edd (Phosphogluconate dehydratase), Cupriavidus metallidurans

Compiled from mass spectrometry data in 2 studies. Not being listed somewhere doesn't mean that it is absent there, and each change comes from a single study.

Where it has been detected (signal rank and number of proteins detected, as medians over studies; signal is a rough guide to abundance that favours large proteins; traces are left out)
* cultured cells  #310 of 1900 (2 studies, 290 to 330)

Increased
* Cupriavidus metallidurans CH34 cells in mineral water; copper (5 days) vs untreated: 2.6-fold (n=3)
* Cupriavidus metallidurans CH34 cells in mineral water; copper ions (2 days) vs untreated: 2.6-fold (n=3)
* Cupriavidus metallidurans CH34 cells in mineral water; copper ions (3 days) vs untreated: 3.1-fold (n=3)
* Cupriavidus metallidurans CH34 cells in mineral water; copper ions (4 days) vs untreated: 2.6-fold (n=3)